# Tanc1 – Protein TANC1 in Mus musculus [Q0VGY8]

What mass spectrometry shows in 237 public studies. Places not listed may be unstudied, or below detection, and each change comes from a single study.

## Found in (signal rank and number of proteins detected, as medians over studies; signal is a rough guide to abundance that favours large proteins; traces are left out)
- glomeruli — no. 670 of 9700 (1 study)
- lung adenocarcinoma cells — no. 540 of 5500 (1 study)
- B16-F10 cells — no. 860 of 7400 (1 study)
- cortical GFP-negative cells — no. 1100 of 4700 (1 study)
- ML-1 cells — no. 1500 of 7000 (1 study)
- liver endothelial cells — no. 1100 of 4100 (1 study)
- liver sinusoidal endothelial cells — no. 1400 of 6500 (1 study)
- muscle stem cells — no. 1500 of 6900 (1 study)
- kidney glomerulus — no. 1800 of 8800 (1 study)
- thalamus — no. 1800 of 8800 (1 study)
- NSC-34 cells — no. 1800 of 6300 (1 study)
- small intestine — no. 1800 of 6900 (1 study)
- N9 microglia — no. 1800 of 6300 (1 study)
- podocytes — no. 1700 of 5500 (2 studies, 1600 to 1700)
- glomerulus — no. 1900 of 6100 (3 studies, 1500 to 2700)
- mesangial cells — no. 1500 of 3500 (1 study)
- BMA3.1A7 cells — no. 2000 of 5500 (1 study)
- LLC cells — no. 2000 of 5500 (1 study)
- full-grown oocytes — no. 1800 of 4200 (1 study)
- Hepa 1-6 cells — no. 2500 of 7800 (1 study)
- spinal cord neural stem cells — no. 2100 of 5400 (1 study)
- visceral adipose tissue — no. 2700 of 8700 (1 study)
- subcutaneous adipose tissue — no. 2700 of 8700 (1 study)
- mini-oocytes — no. 2200 of 6000 (1 study)
- cortical astrocytes — no. 2400 of 6500 (1 study)
- BV-2 cells — no. 2400 of 6200 (3 studies, 1200 to 5000)
- lung fibroblasts — no. 2600 of 7100 (1 study)
- CGR8 cells — no. 2400 of 6000 (1 study)
- hippocampus — no. 2300 of 5100 (24 studies, middle half 1700 to 3200)
- MutuDC cells — no. 2600 of 6400 (1 study)
- nucleus pulposus — no. 2100 of 4300 (1 study)
- dentate gyrus — no. 2300 of 4700 (1 study)
- immortalized bone marrow-derived macrophages — no. 2300 of 4800 (2 studies, 2100 to 2500)
- NIH-3T3 cells — no. 2700 of 6200 (4 studies, 2300 to 4300)
- paw skin — no. 2900 of 6900 (2 studies, 1100 to 4600)
- glomerular endothelial cells — no. 2200 of 4000 (1 study)
- bEnd.3 cells — no. 2600 of 5300 (2 studies, 2200 to 2900)
- brown adipose tissue — no. 2900 of 6600 (2 studies, 2700 to 3100)
- retina — no. 2900 of 6700 (4 studies, 2000 to 3800)
- hepatoma cells — no. 3300 of 8600 (1 study)
- J774A.1 cells — no. 2800 of 5900 (1 study)
- LM3 cells — no. 2800 of 5800 (1 study)
- bone marrow-derived macrophages — no. 3300 of 7800 (3 studies, 2100 to 3600)
- midbrain — no. 2700 of 5100 (1 study)
- striatum — no. 3200 of 7200 (4 studies, 2900 to 4200)
- ovary — no. 3200 of 6900 (2 studies, 2800 to 3600)
- MII oocytes — no. 2800 of 5200 (2 studies, 2300 to 3400)
- brain — no. 3000 of 6100 (15 studies, middle half 2000 to 3700)
- E0771 cells — no. 3000 of 6000 (1 study)
- CD8+ T cells — no. 3200 of 6900 (5 studies, 1600 to 4600)
- lung — no. 3200 of 6600 (11 studies, middle half 2200 to 3600)
- Pfa1 cells — no. 2500 of 4100 (1 study)
- cerebellum — no. 3100 of 6300 (6 studies, 220 to 3700)
- pancreatic cancer cells — no. 3300 of 7100 (1 study)
- C2C12 cells — no. 3100 of 6100 (2 studies, 2800 to 3400)
- late 1-cell embryo — no. 2900 of 5200 (2 studies, 2400 to 3300)
- mIMCD3 cells — no. 2900 of 5400 (1 study)
- late 2-cell embryo — no. 2900 of 5200 (2 studies, 2600 to 3100)
- embryonic fibroblasts — no. 3300 of 6600 (14 studies, middle half 2700 to 3800)
- intestinal crypts — no. 2600 of 4100 (1 study)
- embryonic stem cells — no. 3000 of 5500 (18 studies, middle half 2700 to 3200)
- MEF cells — no. 3000 of 5100 (1 study)
- pluripotent stem cells — no. 3500 of 7000 (1 study)
- cancer-associated fibroblasts — no. 3100 of 5500 (1 study)
- somites — no. 3600 of 7500 (1 study)
- naive CD8+ T cells — no. 2900 of 4700 (2 studies, 2500 to 3200)
- anterior presomitic mesoderm — no. 3700 of 7500 (1 study)
- kidney — no. 3400 of 6300 (10 studies, middle half 3000 to 3900)
- spermatogonia — no. 3700 of 7300 (1 study)
- gastruloids — no. 3200 of 5500 (1 study)
- right atrium — no. 3300 of 5500 (2 studies, 3000 to 3500)
- oocytes — no. 3000 of 4700 (2 studies, 2100 to 4000)
- cerebral cortex — no. 3700 of 6900 (4 studies, 2500 to 4500)
- T-cell blasts — no. 2900 of 4100 (1 study)
- lung tumor — no. 3400 of 5500 (1 study)
- heart left ventricle — no. 3300 of 5100 (1 study)
- left atrium — no. 3300 of 5300 (2 studies, 3200 to 3500)
- gastric epithelial cells — no. 3000 of 4400 (1 study)
- B16 cells — no. 3500 of 5600 (1 study)
- left ventricle — no. 3300 of 4900 (1 study)
- liver — no. 3800 of 6500 (8 studies, middle half 3400 to 4300)
- posterior presomitic mesoderm — no. 4100 of 7400 (1 study)
- spleen — no. 4100 of 7400 (2 studies, 3900 to 4300)
- spinal cord stem cell cultures — no. 4200 of 7700 (1 study)
- cytotoxic T cells — no. 3900 of 6700 (4 studies, 3300 to 4700)
- iKras PDAC cells — no. 3500 of 5100 (1 study)
- embryo head — no. 4200 of 7400 (1 study)
- corpus callosum — no. 3500 of 5100 (2 studies, 3000 to 3900)
- right ventricle — no. 3500 of 5100 (1 study)
- brain endothelial cells — no. 3500 of 5200 (2 studies, 2100 to 4900)
- kidney tubules — no. 3800 of 5600 (1 study)
- thymus — no. 4500 of 7900 (2 studies, 3500 to 5600)
- IMG microglial cells — no. 4600 of 8100 (1 study)
- γδT17 cells — no. 4100 of 6100 (1 study)
- pancreas — no. 4700 of 7900 (1 study)
- cardiac outflow tract — no. 4100 of 6200 (1 study)
- dorsal root ganglion — no. 4900 of 8800 (2 studies, 4800 to 5100)
- primary myoblasts — no. 4100 of 6000 (1 study)
- stomach — no. 4700 of 7700 (2 studies, 4500 to 4800)
- Th17 cells — no. 4200 of 6000 (1 study)
- colon — no. 5100 of 8700 (2 studies, 3100 to 7000)
- CD4+ T cells — no. 4600 of 7100 (1 study)
- T cells — no. 4700 of 7400 (1 study)
- prefrontal cortex — no. 4300 of 6200 (1 study)
- hippocampal neurons — no. 4800 of 7300 (2 studies, 4500 to 5000)
- MIN6 cells — no. 5100 of 8300 (1 study)
- colon epithelial cells — no. 5000 of 7700 (1 study)
- fibroblasts — no. 5000 of 7900 (1 study)
- forebrain — no. 4900 of 7600 (1 study)
- gonadal white adipocytes — no. 5000 of 7600 (1 study)
- large intestine — no. 5000 of 7300 (1 study)

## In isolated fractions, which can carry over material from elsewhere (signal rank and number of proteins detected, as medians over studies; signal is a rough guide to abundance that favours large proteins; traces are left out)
- dermal microvascular endothelial cells, extracellular vesicles — no. 900 of 3300 (1 study)
- brain endothelial cells, extracellular vesicles — no. 1200 of 4900 (1 study)
- MH-S cells, extracellular vesicles — no. 1100 of 4300 (1 study)

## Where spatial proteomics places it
- actin cytoskeleton (UniProt gives postsynaptic density) — E14TG2a cells

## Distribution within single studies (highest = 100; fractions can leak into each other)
- hippocampus 100, cerebellum 94, cerebral cortex 36
- brain 100, kidney 84, liver 57
- paw skin 100, dorsal spinal cord 21, dorsal root ganglion 13, sciatic nerve 10
- fractions of neural stem cells: nucleus 100, whole 36, cytosol 22
- cerebellum 100, hippocampus 94, septum 81, striatum 64, down to frontal cortex 38
- fractions of 4T1 cells: small extracellular vesicles 100, large extracellular vesicles 65, blebbisomes 41, 2800 g pellet 40, down to motile vesicles 20

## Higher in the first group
- 4 weeks vs 1 week of age [brain of C57BL/6J mice]: 2.4-fold (n=9)
- LPS (24 h) vs untreated, in wild type cells [immortalized adult-derived mouse microglial (IMG) cells]: 1.6-fold (n=3)
- LPS (24 h) vs untreated, in Kdm5b knockout cells [immortalized adult-derived mouse microglial (IMG) cells]: 1.9-fold (n=3)
- wild-type Citrobacter rodentium infection vs uninfected [intestinal epithelial cells isolated from the colon of mice]: 1.4-fold (n=2)
- hepatocyte-specific HyD-LIR-Venus expression (Alb-Cre) vs HyD-LIR flox/flox control without Cre [livers of 5-week-old HyD-LIR flox/flox mice]: 2-fold
- postnatal day 5 vs day 2 [oocytes isolated from mouse ovaries]: 2.7-fold (n=6)
- beta-cell Vps41 knockout vs floxed control [pancreatic islets of female mice]: 2.3-fold (n=3)
- high-fat diet vs control diet [subcutaneous white adipose tissue of adult male C57BL/6 mice]: 2.2-fold (n=6)

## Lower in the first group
- 8-cell embryo vs 4-cell embryo [mouse oocytes and preimplantation embryos]: 1.6-fold (n=3)
- CD3/CD28 stimulation for 48 h vs not stimulated, Foxk1 knockout [CD8+ T cells from wild-type mice]: 2.3-fold (n=4)
- Usp30 knockout vs wild type, both restimulated with anti-CD3 for 4.5 h [in vitro activated cytotoxic T lymphocytes from mouse, maintained in IL-2]: 1.5-fold (n=4)
- CYLD-deficient vs wild-type, day 4 of reprogramming [mouse embryonic fibroblasts and early iPSC colonies during reprogramming with Yamanaka factors]: 2.1-fold (n=3)
- 48 h of epiblast-like cell induction vs untreated [mouse embryonic stem cells (E14TG2a) differentiated towards epiblast-like cells]: 2-fold (n=4)
- 72 h of epiblast-like cell induction vs untreated [mouse embryonic stem cells (E14TG2a) differentiated towards epiblast-like cells]: 4.7-fold (n=4)
- 72 h vs 0 h [mouse embryonic stem cell-derived gastruloids]: 1.9-fold (n=3)
- 120 h vs 0 h [mouse embryonic stem cell-derived gastruloids]: 1.9-fold (n=3)
- 48 h vs 0 h [mouse embryonic stem cell-derived gastruloids]: 1.8-fold (n=3)
- 96 h vs 0 h [mouse embryonic stem cell-derived gastruloids]: 3.1-fold (n=3)
- IgE and IL-33 vs untreated [cultured primary mouse mast cells]: 1.7-fold (n=4)
- IgE, IL-4 and IL-33 vs untreated [cultured primary mouse mast cells]: 1.6-fold (n=4)
- Ndufs4 knockout vs non-targeting control [allograft tumors of mouse melanoma cells grown in C57BL/6 mice]: 1.4-fold (n=4)
- IFN-γ activation vs resting [phagosomes isolated from RAW264.7 mouse macrophages]: quantified only in resting (n=3)

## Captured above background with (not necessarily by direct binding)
- TurboID-expressing cells vs untransduced cells, both with biotin and PBS [streptavidin pull-downs of biotinylated proteins from BV-2 mouse microglia expressing TurboID alone vs streptavidin pull-downs of biotinylated proteins from untransduced BV-2 mouse microglia]: quantified only in TurboID PBS (n=3)
- PSD95 turboID vs cytosolic turboID [streptavidin pull-downs of biotinylated proteins from mouse cortical neurons]: 2.9-fold (n=2)
- PSD95 intrabody-TurboID vs control TurboID, wild-type mice, 1 month [biotinylated proteins captured from hippocampal CA1 pyramidal neurons of mice]: 3.9-fold (n=4)
- PSD95 intrabody-TurboID vs control TurboID, AppNL-G-F mice, 1 month [biotinylated proteins captured from hippocampal CA1 pyramidal neurons of mice]: 3.6-fold (n=4)
- PSD95 intrabody-TurboID vs control TurboID, wild-type mice, 6 months [biotinylated proteins captured from hippocampal CA1 pyramidal neurons of mice]: 4.3-fold (n=4)
- PSD95 intrabody-TurboID vs control TurboID, AppNL-G-F mice, 6 months [biotinylated proteins captured from hippocampal CA1 pyramidal neurons of mice]: 4.6-fold (n=4); this study has 4 more such comparisons
- BirA*-LPP proximity labelling vs BirA* alone [streptavidin pull-downs of biotinylated proteins from mouse im-PSC-C2 pancreatic fibroblasts]: quantified only in LPP bait (n=3)
- TMEM192-3xHA anti-HA LysoIP vs untagged background, cells without human APOE [anti-HA lysosome immunoprecipitates from mouse Neuro-2a neuroblastoma cells]: 23-fold (n=3)
- Advillin-Cre TurboID vs Cre-negative control, both given biotin water [streptavidin pull-downs from plantar paw skin of adult mice fed biotin water]: quantified only in TurboID peripheral terminals (n=9)
- TurboID-TTP pull-down vs TurboID alone, both after LPS for 4 h [streptavidin pull-downs of biotinylated proteins from mouse RAW264.7 macrophage cells expressing TurboID]: 3.1-fold (n=3)
- PSD-targeted TurboID vs no TurboID [streptavidin pull-downs from somatosensory cortex of Tlx3-Cre mice (layer 5 IT neurons)]: quantified only in Tlx3 PSD (n=2)
- PSD-targeted TurboID vs cytoplasmic TurboID [streptavidin pull-downs from somatosensory cortex of Tlx3-Cre mice (layer 5 IT neurons)]: 2.8-fold (n=3)
- PSD-targeted TurboID vs no TurboID [streptavidin pull-downs from somatosensory cortex of Sim1-Cre mice (layer 5 PT neurons)]: quantified only in Sim1 PSD (n=2)
- PSD-targeted TurboID vs cytoplasmic TurboID [streptavidin pull-downs from somatosensory cortex of Sim1-Cre mice (layer 5 PT neurons)]: 2.6-fold (n=3)

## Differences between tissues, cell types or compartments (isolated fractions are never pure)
- MoVes vs small EVs [extracellular vesicles from mouse 4T1 breast cancer cells]: 4.4-fold lower (n=3)
- MoVes vs large EVs [extracellular vesicles from mouse 4T1 breast cancer cells]: 3.6-fold lower (n=3)
- cerebellum vs frontal cortex [Mus musculus]: 2.6-fold higher (n=8)
- dorsal spinal cord vs dorsal root ganglia [Mus musculus]: 1.6-fold higher (n=6)
- BFP-positive vs reporter-negative cells [FACS-sorted cells from mouse embryonic stem cell-derived gastruloids]: quantified only in BFP-positive (n=3)
- RFP-positive vs reporter-negative cells [FACS-sorted cells from mouse embryonic stem cell-derived gastruloids]: quantified only in RFP-positive (n=3)
- hippocampus vs cerebral cortex [Mus musculus]: 2.6-fold higher (n=16)
- kidney vs liver, ZT4 [Mus musculus nuclear extract]: 1.9-fold higher (n=3)
- kidney vs liver, ZT7 [Mus musculus nuclear extract]: 1.9-fold higher (n=3)
- kidney vs liver, ZT10 [Mus musculus nuclear extract]: 3-fold higher (n=3)
- liver vs brain [Mus musculus]: 1.8-fold lower (n=2)
- lung vs liver, ZT7 [Mus musculus nuclear extract]: 3-fold higher (n=3)
- lung vs liver, ZT10 [Mus musculus nuclear extract]: 4.4-fold higher (n=3)
- mesangial cells vs endothelial cells [Mus musculus]: 2-fold higher (n=5)
- nucleus vs whole cell input [mouse neural stem cells]: 2.8-fold higher (n=4)
- nucleus vs cytosol [mouse neural stem cells]: 4.6-fold higher (n=4)
- podocytes vs endothelial cells [Mus musculus]: 1.8-fold higher (n=5)
- right atrium vs right ventricle [heart tissue of mice]: 1.6-fold higher (n=3)
- TIS vs parental cell lysate [Mus musculus T-cell blasts]: 2.8-fold higher (n=3)

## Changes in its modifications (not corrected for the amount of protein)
- S129 phosphorylation (Q0VGY8): HBSS starvation (1 h) vs fed DMEM, in ULK1-re-expressing cells [ULK1/ULK2 double knockout mouse embryonic fibroblasts]: 3.7-fold lower (n=5)
- S1436 phosphorylation (Q0VGY8): dexamethasone vs untreated, both insulin-stimulated [mouse 3T3-L1 adipocytes differentiated in culture]: 1.6-fold lower (n=4)
- S1436 phosphorylation (Q0VGY8): 72 h of epiblast-like cell induction vs untreated [mouse embryonic stem cells (E14TG2a) differentiated towards epiblast-like cells]: 2.5-fold lower (n=4)
- S1436 phosphorylation (Q0VGY8): low dose SKF vs vehicle [striatum of mice]: quantified only in vehicle (n=4)
- S1462 phosphorylation (Q0VGY8): BCNU and auranofin (2 h) vs untreated, both without insulin [3T3-L1 adipocytes differentiated in culture from fibroblasts]: 10-fold lower (n=4)
- S1462 phosphorylation (Q0VGY8): 72 h of epiblast-like cell induction vs untreated [mouse embryonic stem cells (E14TG2a) differentiated towards epiblast-like cells]: 2.4-fold lower (n=4)
- S1463 phosphorylation (Q0VGY8): dexamethasone vs untreated, both unstimulated [mouse 3T3-L1 adipocytes differentiated in culture]: 4-fold lower (n=4)
- S1463 phosphorylation (Q0VGY8): 72 h of epiblast-like cell induction vs untreated [mouse embryonic stem cells (E14TG2a) differentiated towards epiblast-like cells]: 2.6-fold lower (n=4)
- S1469 phosphorylation (Q0VGY8): insulin (100 nM, 10 min) vs no insulin, in dexamethasone-treated cells [mouse 3T3-L1 adipocytes differentiated in culture]: 9.5-fold lower (n=4)
- S1665 phosphorylation (Q0VGY8): BCNU and auranofin (2 h) vs untreated, both stimulated with insulin [3T3-L1 adipocytes differentiated in culture from fibroblasts]: 2.1-fold lower (n=4)
- S1665 phosphorylation (Q0VGY8): TNF vs untreated, both insulin-stimulated [mouse 3T3-L1 adipocytes differentiated in culture]: 1.7-fold higher (n=4)
- S1665 phosphorylation (Q0VGY8): dexamethasone vs untreated, both unstimulated [mouse 3T3-L1 adipocytes differentiated in culture]: 2.3-fold lower (n=4)
- S1665 phosphorylation (Q0VGY8): TNF vs untreated, both unstimulated [mouse 3T3-L1 adipocytes differentiated in culture]: 1.6-fold higher (n=4)
- S1675 phosphorylation (Q0VGY8): etoposide (0.5 µM, 4 h) vs untreated [mouse embryonic stem cells grown in SILAC medium]: 1.8-fold higher (n=2)
- S204 phosphorylation (Q0VGY8): dexamethasone vs untreated, both insulin-stimulated [mouse 3T3-L1 adipocytes differentiated in culture]: 1.9-fold lower (n=4)
- S204 phosphorylation (Q0VGY8): 4OHT induction of cRAF-ErT2 (2 h) vs non-induced, both with DMSO [Erk1-knockout, Erk2-null mouse embryonic stem cells expressing analogue-sensitive Erk2 Q103A and inducible cRAF-ErT2]: 1.7-fold higher (n=3)
- S204 phosphorylation (Q0VGY8): 1-NM-PP1 vs DMSO pretreatment, both with 4OHT induction [Erk1-knockout, Erk2-null mouse embryonic stem cells expressing analogue-sensitive Erk2 Q103A and inducible cRAF-ErT2]: 1.5-fold lower (n=3)
- S204 phosphorylation (Q0VGY8): 32 °C vs 37 °C, both in 350 mOsm/l medium [quiescent primary lung fibroblasts from mice, grown to confluence in culture]: 1.5-fold higher (n=2)
- S211 phosphorylation (Q0VGY8): BVD-523 vs no inhibitor, Erk1 R84S, day 3 [mouse NIH3T3 cell clones stably expressing human Erk1]: 4.5-fold higher (n=3)
- S267 phosphorylation (Q0VGY8): day 3 vs day 1 after plating, Erk1 R84H [mouse NIH3T3 cell clones stably expressing human Erk1]: 1.8-fold higher (n=3)
- S277 phosphorylation (Q0VGY8): HBSS starvation (1 h) vs fed DMEM, in ULK1-re-expressing cells [ULK1/ULK2 double knockout mouse embryonic fibroblasts]: 2.3-fold higher (n=5)
- S310 phosphorylation (Q0VGY8): 72 h of epiblast-like cell induction vs untreated [mouse embryonic stem cells (E14TG2a) differentiated towards epiblast-like cells]: 3.6-fold lower (n=4)
- S60 phosphorylation (Q0VGY8): BCNU and auranofin (2 h) vs untreated, both without insulin [3T3-L1 adipocytes differentiated in culture from fibroblasts]: 1.8-fold lower (n=4)
- S60 phosphorylation (Q0VGY8): insulin stimulation vs no insulin, both untreated [3T3-L1 adipocytes differentiated in culture from fibroblasts]: 2.1-fold lower (n=4)
- S60 phosphorylation (UID96657): 0.1 Gy X-rays vs unirradiated, 24 h after irradiation [mouse IB10 embryonic stem cells]: 2.3-fold lower (n=6)
- S60 and/or S64 phosphorylation (Q0VGY8): LY2090314 (100 nM, 20 min) vs DMSO [mouse 3T3-L1 adipocytes differentiated in culture]: quantified only in DMSO control (n=4)
- S63 phosphorylation (Q0VGY8): insulin (100 nM, 10 min) vs no insulin, in dexamethasone-treated cells [mouse 3T3-L1 adipocytes differentiated in culture]: 1.8-fold lower (n=4)
- S63 phosphorylation (Q0VGY8): insulin (100 nM, 10 min) vs no insulin, in TNF-treated cells [mouse 3T3-L1 adipocytes differentiated in culture]: 2.8-fold lower (n=4)
- S63 phosphorylation (Q0VGY8): insulin (100 nM, 10 min) vs no insulin, in MPQ-treated cells [mouse 3T3-L1 adipocytes differentiated in culture]: 2.4-fold lower (n=4)
- S63 phosphorylation (Q0VGY8): insulin (100 nM, 10 min) vs no insulin, in antimycin A-treated cells [mouse 3T3-L1 adipocytes differentiated in culture]: 2.5-fold lower (n=4)
- S64 phosphorylation (Q0VGY8): BCNU and auranofin (2 h) vs untreated, both without insulin [3T3-L1 adipocytes differentiated in culture from fibroblasts]: 1.9-fold lower (n=4)
- S64 phosphorylation (Q0VGY8): insulin stimulation vs no insulin, both untreated [3T3-L1 adipocytes differentiated in culture from fibroblasts]: 2.2-fold lower (n=4)
- S64 phosphorylation (Q0VGY8): insulin (100 nM, 10 min) vs no insulin, in control cells [mouse 3T3-L1 adipocytes differentiated in culture]: 2.4-fold lower (n=6)
- S64 phosphorylation (Q0VGY8): insulin (100 nM, 10 min) vs no insulin, in dexamethasone-treated cells [mouse 3T3-L1 adipocytes differentiated in culture]: 1.8-fold lower (n=4)
- S64 phosphorylation (Q0VGY8): insulin (100 nM, 10 min) vs no insulin, in TNF-treated cells [mouse 3T3-L1 adipocytes differentiated in culture]: 2.8-fold lower (n=4)
- S64 phosphorylation (Q0VGY8): insulin (100 nM, 10 min) vs no insulin, in MPQ-treated cells [mouse 3T3-L1 adipocytes differentiated in culture]: 2.4-fold lower (n=4)
- S64 phosphorylation (Q0VGY8): insulin (100 nM, 10 min) vs no insulin, in antimycin A-treated cells [mouse 3T3-L1 adipocytes differentiated in culture]: 2.5-fold lower (n=4)
- S64 phosphorylation (UID96659): 0.1 Gy X-rays vs unirradiated, 24 h after irradiation [mouse IB10 embryonic stem cells]: 2.3-fold lower (n=6)
- S82 phosphorylation (Q0VGY8): Fgfr2 lacking exon 18 overexpression vs GFP [mouse NMuMG mammary epithelial cells stably expressing the indicated construct]: 1.5-fold higher (n=4)
- S82 phosphorylation (Q0VGY8): Fgfr2 lacking exon 18 vs full-length Fgfr2 [mouse NMuMG mammary epithelial cells stably expressing the indicated construct]: 1.5-fold higher (n=4)
- T208 phosphorylation (Q0VGY8): 4OHT induction of cRAF-ErT2 (2 h) vs non-induced, both with DMSO [Erk1-knockout, Erk2-null mouse embryonic stem cells expressing analogue-sensitive Erk2 Q103A and inducible cRAF-ErT2]: 1.4-fold higher (n=3)
- T208 phosphorylation (Q0VGY8): 1-NM-PP1 vs DMSO pretreatment, both with 4OHT induction [Erk1-knockout, Erk2-null mouse embryonic stem cells expressing analogue-sensitive Erk2 Q103A and inducible cRAF-ErT2]: 1.4-fold lower (n=3)
- T274 phosphorylation (Q0VGY8): 4OHT induction of cRAF-ErT2 (2 h) vs non-induced, both with DMSO [Erk1-knockout, Erk2-null mouse embryonic stem cells expressing analogue-sensitive Erk2 Q103A and inducible cRAF-ErT2]: 1.3-fold lower (n=3)